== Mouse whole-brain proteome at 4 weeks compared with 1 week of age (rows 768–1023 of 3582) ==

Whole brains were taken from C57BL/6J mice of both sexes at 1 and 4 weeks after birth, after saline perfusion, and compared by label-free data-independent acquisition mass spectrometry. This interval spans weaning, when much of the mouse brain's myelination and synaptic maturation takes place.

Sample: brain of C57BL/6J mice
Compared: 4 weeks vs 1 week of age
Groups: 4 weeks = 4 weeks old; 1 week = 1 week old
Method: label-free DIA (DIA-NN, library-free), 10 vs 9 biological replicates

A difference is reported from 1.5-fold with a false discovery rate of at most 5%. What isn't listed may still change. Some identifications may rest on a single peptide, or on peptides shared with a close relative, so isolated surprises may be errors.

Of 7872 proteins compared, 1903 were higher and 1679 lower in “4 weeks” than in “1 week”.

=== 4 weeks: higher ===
Neuroplastin (Nptn); 3.3×, 10/10 agree
Oxoglutarate dehydrogenase (succinyl-transferring) (Ogdhl); 3.3×, 10/10 agree
Peroxisomal membrane protein 4 (Pxmp4); 3.3×, 7/7 agree
Vesicle-fusing ATPase (Nsf); 3.3×, 10/10 agree
Ankyrin repeat and sterile alpha motif domain-containing protein 1B (Anks1b); 3.3×, 10/10 agree
Spartin (Spart); 3.3×, 10/10 agree
Histamine H1 receptor (Hrh1); 3.3×, 10/10 agree
Disintegrin and metalloproteinase domain-containing protein 11 (Adam11); 3.3×, 10/10 agree
Aconitate hydratase, mitochondrial (Aco2); 3.3×, 10/10 agree
Oxaloacetate tautomerase Fahd2a, mitochondrial (Fahd2a); 3.3×, 10/10 agree
Glutamine amidotransferase-like class 1 domain-containing protein 3, mitochondrial (Gatd3); 3.3×, 10/10 agree
Cytochrome c, somatic (Cycs); 3.3×, 10/10 agree
Protein S100-A1 (S100a1); 3.3×, 10/10 agree
Small glutamine-rich tetratricopeptide repeat-containing protein beta (Sgtb); 3.3×, 10/10 agree
Brevican core protein (Bcan); 3.3×, 10/10 agree
Syntaxin-1B (Stx1b); 3.3×, 10/10 agree
Isochorismatase domain-containing protein 2A (Isoc2a); 3.3×, 10/10 agree
Damage-control phosphatase ARMT1 (Armt1); 3.3×, 10/10 agree
NADH dehydrogenase [ubiquinone] 1 beta subcomplex subunit 7 (Ndufb7); 3.3×, 10/10 agree
Adenylate cyclase type 9 (Adcy9); 3.3×, 10/10 agree
Claudin-12 (Cldn12); 3.3×, 10/10 agree
Sodium-driven chloride bicarbonate exchanger (Slc4a10); 3.3×, 10/10 agree
Glutamate decarboxylase 2 (Gad2); 3.3×, 10/10 agree
Protein FAM163B (Fam163b); 3.3×, 10/10 agree
Proline dehydrogenase 1, mitochondrial (Prodh); 3.3×, 10/10 agree
Interleukin-1 receptor accessory protein-like 1 (Il1rapl1); 3.2×, 10/10 agree
Voltage-gated potassium channel subunit beta-1 (Kcnab1); 3.2×, 10/10 agree
Solute carrier family 2, facilitated glucose transporter member 3 (Slc2a3); 3.2×, 10/10 agree
Alanine aminotransferase 1 (Gpt); 3.2×, 10/10 agree
Small VCP/p97-interacting protein (Svip); 3.2×, 10/10 agree
Band 4.1-like protein 3 (Epb41l3); 3.2×, 10/10 agree
Probable peptidyl-tRNA hydrolase (Ptrh1); 3.2×, 7/7 agree
Dual specificity mitogen-activated protein kinase kinase 1 (Map2k1); 3.2×, 10/10 agree
Mitochondrial glutamate carrier 1 (Slc25a22); 3.2×, 10/10 agree
Regulator of G-protein signaling 9 (Rgs9); 3.2×, 10/10 agree
Cytochrome c oxidase subunit 6C (Cox6c); 3.2×, 10/10 agree
Glutamate receptor 3 (Gria3); 3.2×, 10/10 agree
Protein FAM210A (Fam210a); 3.2×, 10/10 agree
Syntaxin-binding protein 1 (Stxbp1); 3.2×, 10/10 agree
Peroxiredoxin-6 (Prdx6); 3.2×, 10/10 agree
Succinate--CoA ligase [ADP/GDP-forming] subunit alpha, mitochondrial (Suclg1); 3.2×, 10/10 agree
RIKEN cDNA 2310061I04 gene (2310061I04Rik); 3.2×, 10/10 agree
Protein phosphatase 3 catalytic subunit alpha (Ppp3ca); 3.2×, 10/10 agree
Complement C1r-A subcomponent (C1ra); 3.2×, 9/9 agree
Complexin-2 (Cplx2); 3.2×, 10/10 agree
Adenosine 5'-monophosphoramidase HINT2 (Hint2); 3.2×, 10/10 agree
Diacylglycerol lipase-alpha (Dagla); 3.2×, 10/10 agree
Solute carrier family 12 member 6 (Slc12a6); 3.2×, 10/10 agree
Endophilin-A1 (Sh3gl2); 3.2×, 10/10 agree
Solute carrier family 12 member 2 (Slc12a2); 3.2×, 10/10 agree
Nucleosome assembly protein 1-like 5 (Nap1l5); 3.2×, 10/10 agree
Aspartate beta-hydroxylase domain-containing protein 1 (Asphd1); 3.2×, 10/10 agree
ATP-dependent 6-phosphofructokinase, muscle type (Pfkm); 3.2×, 10/10 agree
Voltage-dependent calcium channel gamma-2 subunit (Cacng2); 3.1×, 10/10 agree
Phosphatidylinositol 5-phosphate 4-kinase type-2 alpha (Pip4k2a); 3.1×, 10/10 agree
Phosphatidylinositol 4-kinase alpha (Pi4ka); 3.1×, 10/10 agree
MAGUK p55 subfamily member 2 (Mpp2); 3.1×, 10/10 agree
Vomeronasal 2, receptor 86 (Vmn2r86); 3.1×, 10/10 agree
ADP/ATP translocase 4 (Slc25a31); 3.1×, 10/10 agree
Probable D-lactate dehydrogenase, mitochondrial (Ldhd); 3.1×, 10/10 agree
Creatine kinase B-type (Ckb); 3.1×, 10/10 agree
Shiftless antiviral inhibitor of ribosomal frameshifting protein homolog (Shfl); 3.1×, 10/10 agree
Disks large-associated protein 1 (Dlgap1); 3.1×, 10/10 agree
Melanoma-derived growth regulatory protein (Mia); 3.1×, 10/10 agree
55 kDa erythrocyte membrane protein (Mpp1); 3.1×, 10/10 agree
Sprouty-related, EVH1 domain-containing protein 1 (Spred1); 3.1×, 10/10 agree
Predicted gene 6569 (Gm6569); 3.1×, 10/10 agree
rRNA methyltransferase 1, mitochondrial (Mrm1); 3.1×, 6/6 agree
Serine protease inhibitor A3K (Serpina3k); 3.1×, 9/9 agree
NGFI-A-binding protein 2 (Nab2); 3.1×, 10/10 agree
Sodium/hydrogen exchanger 1 (Slc9a1); 3.1×, 10/10 agree
Serine hydrolase BPHL (Bphl); 3.1×, 10/10 agree
Rho guanine nucleotide exchange factor TIAM2 (Tiam2); 3.1×, 10/10 agree
Homer protein homolog 1 (Homer1); 3.1×, 10/10 agree
AP2-associated protein kinase 1 (Aak1); 3.1×, 10/10 agree
Epoxide hydrolase 1 (Ephx1); 3.1×, 10/10 agree
RIKEN cDNA 4930544G11 gene (4930544G11Rik); 3.1×, 10/10 agree
Centromere protein W (Cenpw); 3.1×, 9/9 agree
N-acetylaspartate synthetase (Nat8l); 3.1×, 10/10 agree
Pyruvate dehydrogenase protein X component, mitochondrial (Pdhx); 3.1×, 10/10 agree
Tubulin beta-4A chain (Tubb4a); 3.1×, 10/10 agree
Microtubule-associated protein 1A (Map1a); 3.1×, 10/10 agree
Diacylglycerol kinase theta (Dgkq); 3×, 10/10 agree
Inositol polyphosphate-5-phosphatase A (Inpp5a); 3×, 10/10 agree
Delphilin (Grid2ip); 3×, 8/9 agree
DnaJ homolog subfamily C member 28 (Dnajc28); 3×, 10/10 agree
Peroxiredoxin-5, mitochondrial (Prdx5); 3×, 10/10 agree
Excitatory amino acid transporter 1 (Slc1a3); 3×, 10/10 agree
Pyridoxal kinase (Pdxk); 3×, 10/10 agree
Unconventional myosin-Ie (Myo1e); 3×, 9/9 agree
SH2 domain-containing protein 5 (Sh2d5); 3×, 10/10 agree
Protein kinase C and casein kinase substrate in neurons protein 2 (Pacsin2); 3×, 10/10 agree
IgG receptor FcRn large subunit p51 (Fcgrt); 3×, 8/8 agree
ATP synthase peripheral stalk subunit OSCP, mitochondrial (Atp5po); 3×, 10/10 agree
Potassium voltage-gated channel subfamily B member 1 (Kcnb1); 3×, 10/10 agree
DnaJ homolog subfamily A member 4 (Dnaja4); 3×, 10/10 agree
Leucine-rich repeat-containing protein 7 (Lrrc7); 3×, 10/10 agree
Triosephosphate isomerase (Tpi1); 3×, 10/10 agree
Lysophosphatidic acid receptor 1 (Lpar1); 3×, 10/10 agree
Beta-enolase (Eno3); 3×, 10/10 agree
Glutathione synthetase (Gss); 3×, 10/10 agree
Leiomodin-3 (Lmod3); 3×, 10/10 agree
Solute carrier family 25 member 3 (Slc25a3); 3×, 10/10 agree
Required for meiotic nuclear division protein 1 homolog (Rmnd1); 3×, 10/10 agree
Predicted gene, 56451 (Gm56451); 3×, 10/10 agree
COX assembly mitochondrial protein 2 homolog (Cmc2); 3×, 10/10 agree
Muscleblind-like protein 2 (Mbnl2); 3×, 10/10 agree
Transmembrane protein 176B (Tmem176b); 3×, 3/3 agree
F-box/LRR-repeat protein 16 (Fbxl16); 3×, 10/10 agree
Cytochrome c oxidase subunit 5A, mitochondrial (Cox5a); 3×, 10/10 agree
Dynein light chain Tctex-type 3 (Dynlt3); 3×, 10/10 agree
Interleukin-1 receptor accessory protein (Il1rap); 3×, 10/10 agree
Phospholipase ABHD3 (Abhd3); 3×, 10/10 agree
Intersectin-2 (Itsn2); 3×, 10/10 agree
Hexokinase-1 (Hk1); 2.9×, 10/10 agree
Glyceraldehyde-3-phosphate dehydrogenase (Gapdh); 2.9×, 10/10 agree
Gelsolin (Gsn); 2.9×, 10/10 agree
Glutamate decarboxylase 1 (Gad1); 2.9×, 10/10 agree
Solute carrier family 12 member 7 (Slc12a7); 2.9×, 10/10 agree
Protein phosphatase 1 regulatory subunit 1B (Ppp1r1b); 2.9×, 10/10 agree
Lipopolysaccharide-induced tumor necrosis factor-alpha factor homolog (Litaf); 2.9×, 8/8 agree
RIMS-binding protein 2 (Rimbp2); 2.9×, 10/10 agree
Acylphosphatase-1 (Acyp1); 2.9×, 10/10 agree
Zinc phosphodiesterase ELAC protein 1 (Elac1); 2.9×, 10/10 agree
Synaptophysin-like protein 1 (Sypl1); 2.9×, 10/10 agree
SH3 domain-containing YSC84-like protein 1 (Sh3yl1); 2.9×, 4/4 agree
Mitochondrial thiamine pyrophosphate carrier (Slc25a19); 2.9×, 10/10 agree
RasGAP-activating-like protein 1 (Rasal1); 2.9×, 10/10 agree

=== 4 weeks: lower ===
Islet cell autoantigen 1-like protein (Ica1l); 2.4×, 7/7 agree
Bystin (Bysl); 2.4×, 10/10 agree
Raftlin (Rftn1); 2.4×, 10/10 agree
Ras GTPase-activating protein-binding protein 1 (G3bp1); 2.4×, 10/10 agree
tRNA (uracil-5-)-methyltransferase homolog A (Trmt2a); 2.4×, 9/9 agree
G/T mismatch-specific thymine DNA glycosylase (Tdg); 2.4×, 3/3 agree
Methionine aminopeptidase 1 (Metap1); 2.4×, 10/10 agree
Zinc finger CCCH domain-containing protein 13 (Zc3h13); 2.3×, 5/5 agree
Chromodomain-helicase-DNA-binding protein 7 (Chd7); 2.3×, 2/2 agree
Mitotic spindle assembly checkpoint protein MAD2A (Mad2l1); 2.3×, 8/8 agree
Glucosamine 6-phosphate N-acetyltransferase (Gnpnat1); 2.3×, 9/9 agree
CTP synthase 1 (Ctps1); 2.3×, 10/10 agree
Proteasome maturation protein (Pomp); 2.3×, 5/5 agree
Histone acetyltransferase KAT8 (Kat8); 2.3×, 7/7 agree
ATP-dependent RNA helicase DDX51 (Ddx51); 2.3×, 2/2 agree
Opioid growth factor receptor (Ogfr); 2.3×, 10/10 agree
DNA/RNA-binding protein KIN17 (Kin); 2.3×, 5/5 agree
Transmembrane protein 164 (Tmem164); 2.3×, 7/8 agree
Metallophosphoesterase MPPED2 (Mpped2); 2.3×, 10/10 agree
Teneurin-3 (Tenm3); 2.3×, 10/10 agree
DNA (cytosine-5)-methyltransferase 1 (Dnmt1); 2.3×, 10/10 agree
General transcription factor IIE subunit 1 (Gtf2e1); 2.3×, 10/10 agree
Putative E3 ubiquitin-protein ligase UBR7 (Ubr7); 2.3×, 7/7 agree
E3 ubiquitin-protein ligase RNF43 (Rnf43); 2.3×, 10/10 agree
E3 ubiquitin-protein ligase TRIM33 (Trim33); 2.3×, 10/10 agree
Arginine/serine-rich protein PNISR (Pnisr); 2.3×, 4/4 agree
TBC1 domain family member 9 (Tbc1d9); 2.3×, 2/2 agree
DNA replication licensing factor MCM6 (Mcm6); 2.3×, 3/3 agree
Lipolysis-stimulated lipoprotein receptor (Lsr); 2.3×, 3/3 agree
Endothelin receptor type B (Ednrb); 2.3×, 10/10 agree
EEIG family member 2 (Eeig2); 2.3×, 7/8 agree
Insulin-like growth factor-binding protein 5 (Igfbp5); 2.3×, 10/10 agree
Activating signal cointegrator 1 complex subunit 1 (Ascc1); 2.3×, 6/6 agree
DNA-directed RNA polymerases I and III subunit RPAC1 (Polr1c); 2.3×, 7/7 agree
High mobility group protein 20A (Hmg20a); 2.3×, 9/9 agree
Heterogeneous nuclear ribonucleoprotein A/B (Hnrnpab); 2.3×, 10/10 agree
WAP, Kazal, immunoglobulin, Kunitz and NTR domain-containing protein 2 (Wfikkn2); 2.3×, 5/5 agree
Protein unc-119 homolog A (Unc119); 2.3×, 10/10 agree
Polypyrimidine tract-binding protein 2 (Ptbp2); 2.3×, 10/10 agree
LIM domain transcription factor LMO4 (Lmo4); 2.3×, 10/10 agree
Integrator complex assembly factor BRAT1 (Brat1); 2.3×, 10/10 agree
Dol-P-Glc:Glc(2)Man(9)GlcNAc(2)-PP-Dol alpha-1,2-glucosyltransferase (Alg10b); 2.3×, 10/10 agree
Reticulophagy regulator 1 (Retreg1); 2.3×, 3/3 agree
Receptor-interacting serine/threonine-protein kinase 1 (Ripk1); 2.3×, 3/3 agree
ELAV-like protein 2 (Elavl2); 2.3×, 10/10 agree
TRPM8 channel-associated factor 1 (Tcaf1); 2.3×, 10/10 agree
Centrosomal protein of 68 kDa (Cep68); 2.3×, 4/4 agree
Adipocyte-related X-chromosome expressed sequence 1 (Arxes1/Arxes2); 2.3×, 10/10 agree
Sorting nexin-8 (Snx8); 2.3×, 3/3 agree
E3 ubiquitin-protein ligase TTC3 (Ttc3); 2.3×, 10/10 agree
SWI/SNF-related matrix-associated actin-dependent regulator of chromatin subfamily A member 1 (Smarca1); 2.3×, 2/2 agree
Activating signal cointegrator 1 complex subunit 2 (Ascc2); 2.3×, 10/10 agree
Paladin (Pald1); 2.3×, 10/10 agree
Polycomb protein Suz12 (Suz12); 2.3×, 4/5 agree
Ataxin-10 (Atxn10); 2.3×, 10/10 agree
DBIRD complex subunit ZNF326 (Znf326); 2.3×, 10/10 agree
Pogo transposable element with ZNF domain (Pogz); 2.3×, 10/10 agree
Protein kinase C-binding protein NELL2 (Nell2); 2.3×, 10/10 agree
Transmembrane 9 superfamily member 3 (Tm9sf3); 2.3×, 10/10 agree
Transcription intermediary factor 1-beta (Trim28); 2.3×, 10/10 agree
Dol-P-Man:Man(5)GlcNAc(2)-PP-Dol alpha-1,3-mannosyltransferase (Alg3); 2.2×, 7/7 agree
Interleukin-18 (Il18); 2.2×, 2/2 agree
Protein virilizer homolog (Virma); 2.2×, 9/9 agree
Bromodomain-containing protein 3 (Brd3); 2.2×, 10/10 agree
Phostensin (Ppp1r18); 2.2×, 5/6 agree
RNA polymerase-associated protein LEO1 (Leo1); 2.2×, 2/2 agree
Capping protein-inhibiting regulator of actin dynamics (Cracd); 2.2×, 10/10 agree
Histone PARylation factor 1 (Hpf1); 2.2×, 3/3 agree
G-protein coupled receptor-associated sorting protein 1 (Gprasp1); 2.2×, 10/10 agree
Chromosome alignment-maintaining phosphoprotein 1 (Champ1); 2.2×, 10/10 agree
Terminal uridylyltransferase 7 (Tut7); 2.2×, 10/10 agree
Olfactory receptor 9G19 (Or9g19); 2.2×, 9/10 agree
Mediator of RNA polymerase II transcription subunit 8 (Med8); 2.2×, 3/3 agree
Forkhead box protein K2 (Foxk2); 2.2×, 10/10 agree
Dephospho-CoA kinase domain-containing protein (Dcakd); 2.2×, 10/10 agree
Retrovirus-related Env polyprotein from Fv-4 locus (Fv4); 2.2×, 9/9 agree
Progestin and adipoQ receptor family member 3 (Paqr3); 2.2×, 3/3 agree
Protocadherin-19 (Pcdh19); 2.2×, 9/9 agree
Neogenin (Neo1); 2.2×, 10/10 agree
NF-kappa-B-repressing factor (Nkrf); 2.2×, 8/8 agree
Pre-B-cell leukemia transcription factor 1 (Pbx1); 2.2×, 10/10 agree
FSD1-like protein (Fsd1l); 2.2×, 10/10 agree
Deoxyhypusine hydroxylase (Dohh); 2.2×, 6/6 agree
Protein FAM118B (Fam118b); 2.2×, 3/3 agree
Exosome complex exonuclease RRP44 (Dis3); 2.2×, 10/10 agree
WD repeat-containing protein 18 (Wdr18); 2.2×, 10/10 agree
Ubiquitin-associated protein 2 (Ubap2); 2.2×, 10/10 agree
CTTNBP2 N-terminal-like protein (Cttnbp2nl); 2.2×, 10/10 agree
Tetraspanin-13 (Tspan13); 2.2×, 10/10 agree
Serine/threonine-protein kinase N1 (Pkn1); 2.2×, 10/10 agree
DnaJ homolog subfamily C member 17 (Dnajc17); 2.2×, 8/8 agree
Zinc finger protein 869 (Zfp869); 2.2×, 3/3 agree
Huntingtin-associated protein 1 (Hap1); 2.2×, 10/10 agree
Aquaporin-1 (Aqp1); 2.2×, 6/6 agree
Stathmin-4 (Stmn4); 2.2×, 9/9 agree
28S rRNA (cytosine-C(5))-methyltransferase (Nop2); 2.2×, 10/10 agree
Serine/threonine-protein kinase LATS1 (Lats1); 2.2×, 2/2 agree
Protein IWS1 homolog (Iws1); 2.2×, 10/10 agree
Transmembrane protein 267 (Tmem267); 2.2×, 4/4 agree
SERPINE1 mRNA-binding protein 1 (Serbp1); 2.2×, 10/10 agree
Jouberin (Ahi1); 2.2×, 10/10 agree
Polypyrimidine tract-binding protein 1 (Ptbp1); 2.2×, 10/10 agree
RNA-binding protein 4B (Rbm4b); 2.2×, 10/10 agree
Serpin B8 (Serpinb8); 2.2×, 9/9 agree
PHD finger protein 6 (Phf6); 2.2×, 10/10 agree
Caprin-1 (Caprin1); 2.2×, 10/10 agree
Nardilysin (Nrdc); 2.2×, 10/10 agree
DNA helicase (Chd3); 2.2×, 10/10 agree
Histone chaperone ASF1A (Asf1a); 2.2×, 10/10 agree
Chondroitin sulfate proteoglycan 4 (Cspg4); 2.2×, 10/10 agree
Cytospin-A (Specc1l); 2.2×, 5/6 agree
tRNA N(3)-cytidine methyltransferase METTL2 (Mettl2); 2.2×, 3/3 agree
Myb-binding protein 1A (Mybbp1a); 2.2×, 10/10 agree
Integrator complex subunit 9 (Ints9); 2.2×, 4/4 agree
Apoptosis regulator Bcl-2 (Bcl2); 2.2×, 6/6 agree
Myosin-IIIb (Myo3b); 2.2×, 9/9 agree
Zinc finger MIZ domain-containing protein 1 (Zmiz1); 2.2×, 9/9 agree
Ribosomal oxygenase 1 (Riox1); 2.2×, 10/10 agree
Spermatid perinuclear RNA-binding protein (Strbp); 2.2×, 10/10 agree
Importin subunit alpha-1 (Kpna2); 2.2×, 6/6 agree
Coiled-coil domain-containing protein 50 (Ccdc50); 2.2×, 10/10 agree
Catalase (Cat); 2.2×, 10/10 agree
GTP-binding protein 4 (Gtpbp4); 2.2×, 7/8 agree
Inactive tyrosine-protein kinase 7 (Ptk7); 2.2×, 10/10 agree
Serine/threonine-protein kinase Nek1 (Nek1); 2.2×, 6/6 agree
WD repeat-containing protein 3 (Wdr3); 2.2×, 5/5 agree
Calumenin (Calu); 2.2×, 10/10 agree
Formin-binding protein 1-like (Fnbp1l); 2.2×, 10/10 agree